Title: Rpl5 (Large ribosomal subunit protein uL18), Rattus norvegicus

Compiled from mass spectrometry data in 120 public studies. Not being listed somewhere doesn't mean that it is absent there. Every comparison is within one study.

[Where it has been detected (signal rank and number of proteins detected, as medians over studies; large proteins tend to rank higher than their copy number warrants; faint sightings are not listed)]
heart primordium | rank 73 of 7200 (1 study)
cultured neuronal cells | rank 80 of 6300 (1 study)
R28 cells | rank 68 of 4200 (1 study)
INS-1 cells | rank 82 of 5000 (1 study)
thymus | rank 74 of 3800 (1 study)
primitive heart tube | rank 110 of 7100 (1 study)
spleen | rank 100 of 2600 (1 study)
submandibular gland | rank 180 of 4700 (1 study)
RCS cells | rank 160 of 3400 (1 study)
INS-1E cells | rank 250 of 6300 (2 studies, 240 to 250)
INS-1 832/13 cells | rank 200 of 3200 (1 study)
ovary | rank 190 of 2400 (1 study)
biotube graft | rank 170 of 1600 (1 study)
lung | rank 310 of 5100 (3 studies, 250 to 1200)
NR8383 cells | rank 270 of 3700 (2 studies, 240 to 300)
PC12 cells | rank 260 of 3600 (3 studies, 110 to 490)
cardiac fibroblasts | rank 240 of 2800 (1 study)
cardiomyocytes | rank 270 of 3500 (4 studies, 260 to 480)
bone marrow mesenchymal stromal cells | rank 390 of 7300 (1 study)
prostate | rank 290 of 3900 (1 study)
oligodendrocyte precursor cells | rank 290 of 3400 (1 study)
testis | rank 270 of 3000 (4 studies, 190 to 350)
skeletal muscle | rank 260 of 2600 (2 studies)
blood | rank 200 of 1400 (1 study)
neurointermediate lobe of pituitary | rank 500 of 7400 (2 studies, 410 to 590)
cardiomyocyte-neuron co-culture | rank 290 of 2500 (1 study)
primary hepatocytes | rank 290 of 2200 (1 study)
medial prefrontal cortex | rank 440 of 4500 (1 study)
tendon | rank 99 of 220 (1 study)
left atrium | rank 520 of 5600 (1 study)
right atrium | rank 530 of 5700 (1 study)
astrocytes | rank 330 of 2200 (2 studies, 140 to 530)
glomerulus | rank 560 of 6200 (1 study)
NR8383 macrophages | rank 260 of 1300 (1 study)
cortical neurons | rank 430 of 3300 (2 studies, 310 to 550)
kidney | rank 470 of 4000 (6 studies, 250 to 1400)
right ventricle | rank 550 of 5300 (1 study)
kidney tubules | rank 590 of 5900 (1 study)
heart ventricle | rank 360 of 2100 (1 study)
liver | rank 440 of 3000 (14 studies, middle half 320 to 550)
spermatids | rank 550 of 4200 (1 study)
left ventricle | rank 640 of 5400 (1 study)
muscle | rank 350 of 1400 (1 study)
frontal cortex | rank 730 of 5800 (2 studies, 430 to 1000)
liver microtissues | rank 290 of 880 (1 study)
spermatocytes | rank 640 of 4300 (1 study)
periodontal ligament | rank 250 of 600 (1 study)
colon | rank 440 of 1800 (1 study)
heart left ventricle | rank 590 of 3300 (4 studies, 480 to 910)
atrial cardiomyocytes | rank 700 of 4400 (1 study)
medial amygdala | rank 760 of 4500 (1 study)
cerebral cortex | rank 790 of 3900 (1 study)
nucleus accumbens | rank 1000 of 5900 (2 studies, 740 to 1300)
C6 cells | rank 420 of 1100 (2 studies, 350 to 500)
brain | rank 760 of 3200 (9 studies, middle half 480 to 1000)
neocortex | rank 790 of 3300 (1 study)
lateral septum | rank 870 of 3800 (1 study)
ependymal cells | rank 480 of 1100 (1 study)
retina | rank 390 of 690 (1 study)
heart | rank 680 of 2100 (14 studies, middle half 490 to 840)
Sertoli cells | rank 1000 of 4400 (1 study)
hippocampus | rank 1100 of 4200 (10 studies, middle half 790 to 1200)
spinal cord | rank 1300 of 5500 (4 studies, 440 to 1900)
visual cortex | rank 810 of 1900 (1 study)
trigeminal ganglion | rank 1400 of 4800 (1 study)
bronchoalveolar lavage fluid | rank 700 of 1100 (1 study)
spinal dorsal horn | rank 950 of 1700 (1 study)
cochlea | rank 1200 of 2000 (1 study)

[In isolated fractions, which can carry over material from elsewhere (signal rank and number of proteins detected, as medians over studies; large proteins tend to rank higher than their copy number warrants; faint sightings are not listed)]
L6 myoblasts, membranes | rank 62 of 6200 (1 study)
INS-1E cells, nucleus | rank 200 of 9300 (1 study)
cultured neuronal cells, culture medium | rank 120 of 2900 (1 study)
INS-1E cells, membranes | rank 290 of 9300 (1 study)
neonatal ventricular myocytes, culture medium | rank 77 of 620 (1 study)
PC12 cells, culture medium | rank 170 of 1900 (1 study)
liver, microsomes | rank 300 of 5400 (1 study)
spermatids, manchette | rank 190 of 1700 (1 study)
right ventricle, mitochondria | rank 250 of 2500 (1 study)
forebrain, nucleus | rank 150 of 850 (1 study)
cardiomyocytes, membranes and myofilaments | rank 270 of 1500 (1 study)
NR8383 cells, culture medium | rank 200 of 780 (1 study)
INS-1E cells, cytoplasm | rank 670 of 6800 (1 study)
brain, synaptic vesicles | rank 570 of 3200 (1 study)
hippocampus, synaptoneurosomes | rank 780 of 3800 (1 study)
cultured neurons, membranes | rank 680 of 2300 (1 study)
striatum, membranes | rank 700 of 2400 (1 study)
frontal cortex, synaptosomes | rank 1600 of 6700 (1 study)

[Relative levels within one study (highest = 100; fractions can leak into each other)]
liver 100, spleen 59, kidney 41, skeletal muscle 37, down to brain 20
liver 100, testis 63, kidney 57, brain 38
fractions of INS-1E cells: nucleus 100, whole 43, membranes 39, cytoplasm 21

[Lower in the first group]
membrane-enriched fraction of rat L6 myoblast cell line differentiated into myotubes | 3 days of differentiation vs undifferentiated myoblasts | 1.4x (n=3)
membrane-enriched fraction of rat L6 myoblast cell line differentiated into myotubes | 7-day myotubes vs undifferentiated myoblasts | 1.4x (n=3)

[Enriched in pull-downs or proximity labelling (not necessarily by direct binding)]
anti-AKAP2 immunoprecipitations from primary rat cardiac fibroblasts | AKAP2 immunoprecipitation vs control IgG | quantified only in AKAP2 IP (n=3)
RNA-interactome-capture pull-downs from cultured neonatal rat cardiomyocytes | UV crosslinked vs non-crosslinked, phenylephrine-treated cells | 2.9x (n=2)
RFP-Trap pull-downs from neonatal rat ventricular myocytes | PDE3A1-mCherry pull-down vs mCherry alone | 2.8x (n=3)

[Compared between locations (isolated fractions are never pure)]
Rattus norvegicus | brain vs liver | 2.5x lower (n=3)
Rattus norvegicus INS-1E cells | cytoplasm vs total lysate | 2.5x lower (n=3)
Rattus norvegicus INS-1E cells | nucleus vs total lysate | 2.2x higher (n=3)
Rattus norvegicus | kidney vs liver | 1.7x lower (n=3)
Rattus norvegicus | liver vs brain | 4.7x higher (n=8, technical repeats)
Rattus norvegicus | skeletal muscle vs liver, both fresh frozen | 2.2x lower (n=4)
Rattus norvegicus | testis vs liver, both fresh frozen | 1.8x lower (n=4)